Mouse colonic epithelial cells attached by Citrobacter rodentium lacking 12 accessory effectors vs uninfected cells (1 to 198 of 4356)

Citrobacter rodentium injects effector proteins into colonic epithelial cells through a type III secretion system. Some of these effectors are needed for colonisation, and others are accessory. The CRM12 strain lacks 12 accessory effectors but still colonises the gut. Six days after infection, EpCAM+ epithelial cells carrying attached CRM12 bacteria were sorted from the distal colon of C57BL/6 mice and compared with epithelial cells from uninfected mice; each sample pools cells from several animals.

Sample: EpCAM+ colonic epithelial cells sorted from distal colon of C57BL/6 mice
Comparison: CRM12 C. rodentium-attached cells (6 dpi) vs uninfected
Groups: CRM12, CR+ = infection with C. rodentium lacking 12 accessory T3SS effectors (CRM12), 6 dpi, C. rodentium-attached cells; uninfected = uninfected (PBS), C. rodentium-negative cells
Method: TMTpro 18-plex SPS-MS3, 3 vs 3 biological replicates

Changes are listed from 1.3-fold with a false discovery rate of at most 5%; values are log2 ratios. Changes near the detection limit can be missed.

Of 8044 proteins tested, 2182 were higher and 2174 lower in “CRM12, CR+” than in “uninfected”.

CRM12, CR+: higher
dppD Dipeptide ABC transporter, ATP-binding protein | +4.8, 3/3 agree
rpsR 30S ribosomal protein S18 | +4.5, 2/2 agree
sodB Superoxide dismutase | +4.5, 2/2 agree
ROD_26961 UPF0304 protein ROD_26961 | +4.4, 3/3 agree
thrB Homoserine kinase | +4.4, 3/3 agree
hflK Protein HflK | +4.2, 3/3 agree
hisB Histidine biosynthesis bifunctional protein HisB | +4.0, 3/3 agree
trxA Thioredoxin | +4.0, 3/3 agree
rpsN 30S ribosomal protein S14 | +4.0, 2/2 agree
cyoA Ubiquinol oxidase subunit 2 | +3.9, 3/3 agree
suhB Inositol-1-monophosphatase | +3.9, 3/3 agree
rpsH 30S ribosomal protein S8 | +3.9, 3/3 agree
ROD_19801 Putative prophage membrane protein | +3.9, 2/2 agree
selD Selenide, water dikinase | +3.8, 3/3 agree
zapB Cell division protein ZapB | +3.8, 3/3 agree
tir Translocated intimin receptor Tir | +3.7, 3/3 agree
ptsG PTS system glucose-specific EIICB component | +3.7, 3/3 agree
metQ Lipoprotein | +3.7, 3/3 agree
rpsQ 30S ribosomal protein S17 | +3.7, 3/3 agree
manX PTS system mannose-specific EIIAB component | +3.7, 3/3 agree
ghrA Glyoxylate/hydroxypyruvate reductase A | +3.6, 2/2 agree
rpiA Ribose-5-phosphate isomerase A | +3.6, 3/3 agree
purE N5-carboxyaminoimidazole ribonucleotide mutase | +3.6, 3/3 agree
ROD_21451 UPF0265 protein ROD_21451 | +3.6, 3/3 agree
ROD_07681 Pectinesterase | +3.6, 3/3 agree
lrp Leucine-responsive regulatory protein | +3.6, 3/3 agree
rne Ribonuclease E | +3.5, 3/3 agree
yajC Sec translocon accessory complex subunit YajC | +3.5, 3/3 agree
rpsG 30S ribosomal protein S7 | +3.5, 3/3 agree
rpsC 30S ribosomal protein S3 | +3.5, 3/3 agree
ilvE Branched-chain-amino-acid aminotransferase | +3.5, 3/3 agree
rpsU 30S ribosomal protein S21 | +3.5, 3/3 agree
ROD_46251 Putative organic solvent tolerance ABC-transporter, ATP-binding component | +3.5, 2/2 agree
glyA Serine hydroxymethyltransferase | +3.5, 3/3 agree
atpF ATP synthase subunit b | +3.4, 3/3 agree
kfcC Putative fimbrial subunit | +3.4, 3/3 agree
ROD_13761 Putative ABC transporter ATP-binding protein | +3.4, 3/3 agree
rplD 50S ribosomal protein L4 | +3.4, 3/3 agree
hisI Histidine biosynthesis bifunctional protein HisIE | +3.4, 3/3 agree
Atp1b2 Sodium/potassium-transporting ATPase subunit beta-2 from Mus musculus | +3.4, 3/3 agree
damX Cell division protein DamX | +3.4, 3/3 agree
rodZ Cytoskeleton protein RodZ | +3.4, 3/3 agree
ROD_46281 Putative organic solvent tolerance protein | +3.4, 3/3 agree
espI T3SS effector protein NleA/EspI | +3.4, 3/3 agree
ROD_19941 Putative prophage lipoprotein | +3.4, 3/3 agree
ROD_14801 UPF0482 protein ROD_14801 | +3.4, 3/3 agree
lepB Signal peptidase I | +3.4, 3/3 agree
ROD_33141 Putative endoribonuclease | +3.3, 3/3 agree
alaS Alanine--tRNA ligase | +3.3, 3/3 agree
dedD Cell division protein DedD | +3.3, 2/2 agree
cysK Cysteine synthase | +3.3, 3/3 agree
spy Spheroplast protein Y | +3.3, 3/3 agree
ahpC Alkyl hydroperoxide reductase C | +3.3, 3/3 agree
ahpF Alkyl hydroperoxide reductase subunit F | +3.3, 3/3 agree
rpsS 30S ribosomal protein S19 | +3.3, 3/3 agree
ler Ler transcriptional regulator | +3.3, 3/3 agree
thrA Bifunctional aspartokinase/homoserine dehydrogenase | +3.3, 3/3 agree
gloA Lactoylglutathione lyase | +3.3, 3/3 agree
kdsB 3-deoxy-manno-octulosonate cytidylyltransferase | +3.3, 3/3 agree
metN D-methionine ABC transporter, ATP-binding protein | +3.3, 3/3 agree
ROD_31431 Peptidoglycan-binding protein LysM | +3.3, 3/3 agree
gdhA Glutamate dehydrogenase | +3.2, 3/3 agree
rplP 50S ribosomal protein L16 | +3.2, 3/3 agree
rlpB LPS-assembly lipoprotein LptE | +3.2, 2/2 agree
ROD_14161 Glutaredoxin | +3.2, 3/3 agree
rpsM 30S ribosomal protein S13 | +3.2, 3/3 agree
hmpA Flavohemoprotein | +3.2, 3/3 agree
fbaA Fructose-bisphosphate aldolase | +3.2, 3/3 agree
dppA Dipeptide ABC transporter, substrate-binding protein | +3.2, 3/3 agree
rpmB 50S ribosomal protein L28 | +3.2, 3/3 agree
rcsB Transcriptional regulatory protein RcsB | +3.2, 3/3 agree
Plet1 Placenta-expressed transcript 1 protein from Mus musculus | +3.2, 3/3 agree
bamD Outer membrane protein assembly factor BamD | +3.2, 3/3 agree
glnK Nitrogen regulatory protein P-II | +3.2, 3/3 agree
ROD_13891 Putative periplasmic solute-binding protein | +3.2, 3/3 agree
ROD_34511 Putative sodium/hydrogen exchanger | +3.2, 3/3 agree
cydC Transport ATP-binding protein CydC | +3.2, 3/3 agree
eae Intimin | +3.2, 3/3 agree
espB T3SS effector protein EspB | +3.2, 3/3 agree
rplI 50S ribosomal protein L9 | +3.2, 3/3 agree
ilvA L-threonine dehydratase | +3.2, 3/3 agree
rpsK 30S ribosomal protein S11 | +3.2, 3/3 agree
sodA Superoxide dismutase | +3.2, 3/3 agree
ROD_30131 T3SS component | +3.2, 3/3 agree
espF T3SS effector protein EspF | +3.2, 3/3 agree
metK S-adenosylmethionine synthase | +3.2, 3/3 agree
serA D-3-phosphoglycerate dehydrogenase | +3.2, 3/3 agree
rplY 50S ribosomal protein L25 | +3.2, 3/3 agree
nlpB Outer membrane protein assembly factor BamC | +3.2, 3/3 agree
pgk Phosphoglycerate kinase | +3.2, 3/3 agree
aceF Acetyltransferase component of pyruvate dehydrogenase complex | +3.2, 3/3 agree
ptsH Phosphocarrier protein HPr | +3.2, 3/3 agree
lysC Aspartokinase | +3.2, 3/3 agree
pheS Phenylalanine--tRNA ligase alpha subunit | +3.1, 3/3 agree
cspE Cold shock-like protein | +3.1, 3/3 agree
ROD_46271 Putative organic solvent tolerance protein | +3.1, 3/3 agree
rfaD ADP-L-glycero-D-manno-heptose-6-epimerase | +3.1, 3/3 agree
rlmE Ribosomal RNA large subunit methyltransferase E | +3.1, 3/3 agree
ROD_30481 CRISPR-associated protein | +3.1, 3/3 agree

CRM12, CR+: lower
Cyp2c55 Cytochrome P450 2C55 | -3.6, 3/3 agree
Rbp2 Retinol-binding protein 2 | -3.2, 3/3 agree
Cdkn2b Cyclin-dependent kinase 4 inhibitor B | -3.0, 3/3 agree
Ca1 Carbonic anhydrase 1 | -2.9, 3/3 agree
Tppp Tubulin polymerization-promoting protein | -2.9, 3/3 agree
Crip1 Cysteine-rich protein 1 | -2.9, 3/3 agree
Tppp3 Tubulin polymerization-promoting protein family member 3 | -2.8, 3/3 agree
Mt1 Metallothionein-1 | -2.7, 3/3 agree
Nek3 Serine/threonine-protein kinase Nek3 | -2.6, 3/3 agree
Selenbp1 Methanethiol oxidase | -2.6, 3/3 agree
Kbtbd11 Kelch repeat and BTB domain-containing protein 11 | -2.4, 3/3 agree
Slc30a10 Calcium/manganese antiporter SLC30A10 | -2.4, 3/3 agree
Prdx6 Peroxiredoxin-6 | -2.4, 3/3 agree
Sult1d1 Sulfotransferase 1 family member D1 | -2.3, 3/3 agree
Slc20a1 Sodium-dependent phosphate transporter 1 | -2.3, 3/3 agree
Pck1 Phosphoenolpyruvate carboxykinase, cytosolic [GTP] | -2.3, 3/3 agree
Stk10 Serine/threonine-protein kinase 10 | -2.3, 3/3 agree
Ca2 Carbonic anhydrase 2 | -2.3, 3/3 agree
Hpgds Hematopoietic prostaglandin D synthase | -2.3, 3/3 agree
Rtn1 Reticulon-1 | -2.2, 3/3 agree
Fabp2 Fatty acid-binding protein, intestinal | -2.2, 3/3 agree
Bax Apoptosis regulator BAX | -2.2, 3/3 agree
Clic5 Chloride intracellular channel protein 5 | -2.2, 3/3 agree
Sult2b1 Sulfotransferase 2B1 | -2.2, 3/3 agree
Thnsl2 Threonine synthase-like 2 | -2.2, 3/3 agree
Galm Galactose mutarotase | -2.2, 3/3 agree
Ddc Aromatic-L-amino-acid decarboxylase | -2.1, 3/3 agree
Adh1 Alcohol dehydrogenase 1 | -2.1, 3/3 agree
Fhip2a FHF complex subunit HOOK interacting protein 2A | -2.1, 3/3 agree
Hpgd 15-hydroxyprostaglandin dehydrogenase [NAD(+)] | -2.1, 3/3 agree
Oplah 5-oxoprolinase | -2.1, 3/3 agree
Q91V76 Ester hydrolase C11orf54 homolog | -2.1, 3/3 agree
Phospho1 Phosphoethanolamine/phosphocholine phosphatase | -2.1, 3/3 agree
Il1rn Interleukin-1 receptor antagonist protein | -2.1, 3/3 agree
Cryl1 Lambda-crystallin homolog | -2.1, 3/3 agree
Inpp5j Phosphatidylinositol 4,5-bisphosphate 5-phosphatase A | -2.1, 3/3 agree
S100a6 Protein S100-A6 | -2.1, 3/3 agree
Espn Espin | -2.1, 3/3 agree
Ckmt2 Creatine kinase S-type, mitochondrial | -2.0, 3/3 agree
Glrx Glutaredoxin-1 | -2.0, 3/3 agree
Nherf1 Na(+)/H(+) exchange regulatory cofactor NHE-RF1 | -2.0, 3/3 agree
Ssh3 Protein phosphatase Slingshot homolog 3 | -2.0, 3/3 agree
Cndp2 Cytosolic non-specific dipeptidase | -2.0, 3/3 agree
Mt2 Metallothionein-2 | -2.0, 3/3 agree
Ptgr2 Prostaglandin reductase 2 | -2.0, 3/3 agree
Lxn Latexin | -2.0, 3/3 agree
Upp1 Uridine phosphorylase 1 | -2.0, 3/3 agree
Pura Transcriptional activator protein Pur-alpha | -2.0, 3/3 agree
Sun2 SUN domain-containing protein 2 | -2.0, 3/3 agree
Noct Nocturnin | -2.0, 3/3 agree
Slc40a1 Ferroportin | -2.0, 3/3 agree
Kyat1 Kynurenine--oxoglutarate transaminase 1 | -2.0, 3/3 agree
Sord Sorbitol dehydrogenase | -2.0, 3/3 agree
Nat2 Arylamine N-acetyltransferase 2 | -2.0, 3/3 agree
Rimoc1 RAB7A-interacting MON1-CCZ1 complex subunit 1 | -1.9, 3/3 agree
Hsd3b3 3 beta-hydroxysteroid dehydrogenase/Delta 5-->4-isomerase type 3 | -1.9, 3/3 agree
Gbe1 1,4-alpha-glucan-branching enzyme | -1.9, 3/3 agree
Glod5 Glyoxalase domain-containing protein 5 | -1.9, 3/3 agree
Fhl1 Four and a half LIM domains protein 1 | -1.9, 3/3 agree
Plekha1 Pleckstrin homology domain-containing family A member 1 | -1.9, 3/3 agree
Ybx2 Y-box-binding protein 2 | -1.9, 3/3 agree
Gpt Alanine aminotransferase 1 | -1.9, 2/2 agree
Pip4k2c Phosphatidylinositol 5-phosphate 4-kinase type-2 gamma | -1.9, 3/3 agree
Hk1 Hexokinase-1 | -1.9, 3/3 agree
Ces2c Acylcarnitine hydrolase | -1.9, 3/3 agree
Casp3 Caspase-3 | -1.9, 3/3 agree
Bid BH3-interacting domain death agonist | -1.9, 3/3 agree
Eno3 Beta-enolase | -1.9, 3/3 agree
Npepl1 Probable aminopeptidase NPEPL1 | -1.9, 3/3 agree
Itpkc Inositol-trisphosphate 3-kinase C | -1.9, 3/3 agree
Gstt3 Glutathione S-transferase theta-3 | -1.8, 3/3 agree
Akr1c13 Aldo-keto reductase family 1 member C13 | -1.8, 3/3 agree
Ftl1 Ferritin light chain 1 | -1.8, 3/3 agree
Sfxn3 Sideroflexin-3 | -1.8, 3/3 agree
Fth1 Ferritin heavy chain | -1.8, 3/3 agree
Slc37a2 Glucose-6-phosphate exchanger SLC37A2 | -1.8, 3/3 agree
Hint1 Adenosine 5'-monophosphoramidase HINT1 | -1.8, 3/3 agree
Gsto1 Glutathione S-transferase omega-1 | -1.8, 3/3 agree
Abhd14b Putative protein-lysine deacylase ABHD14B | -1.8, 3/3 agree
Cbr1 Carbonyl reductase [NADPH] 1 | -1.8, 3/3 agree
Vdr Vitamin D3 receptor | -1.8, 3/3 agree
Got1 Aspartate aminotransferase, cytoplasmic | -1.8, 3/3 agree
Lta4h Leukotriene A-4 hydrolase | -1.8, 3/3 agree
Rbks Ribokinase | -1.8, 3/3 agree
Sult1b1 Sulfotransferase 1B1 | -1.8, 3/3 agree
Cth Cystathionine gamma-lyase | -1.8, 3/3 agree
Klhl24 Kelch-like protein 24 | -1.8, 3/3 agree
Ddt D-dopachrome decarboxylase | -1.8, 3/3 agree
Akr1a1 Aldo-keto reductase family 1 member A1 | -1.7, 3/3 agree
Slc15a1 Solute carrier family 15 member 1 | -1.7, 3/3 agree
Pycr3 Pyrroline-5-carboxylate reductase 3 | -1.7, 3/3 agree
Serpinb6 Serpin B6 | -1.7, 3/3 agree
Znf414 Zinc finger protein 414 | -1.7, 3/3 agree
Fmo5 Flavin-containing monooxygenase 5 | -1.7, 3/3 agree
Slc26a3 Chloride anion exchanger | -1.7, 3/3 agree
Ggact Gamma-glutamylaminecyclotransferase | -1.7, 3/3 agree
Rab3ip Rab-3A-interacting protein | -1.7, 3/3 agree
Uap1l1 UDP-N-acetylhexosamine pyrophosphorylase-like protein 1 | -1.7, 3/3 agree
Nedd9 Enhancer of filamentation 1 | -1.7, 3/3 agree

Bacterial proteins, including the intimin receptor Tir, dominate the higher side because they come from the attached bacteria, not from host cells. On the host side, differentiated colonocyte proteins such as carbonic anhydrases 1 and 2, Fabp2, Adh1, Rbp2 and Cyp2c55 decrease. This pattern closely resembles infection with wild-type bacteria.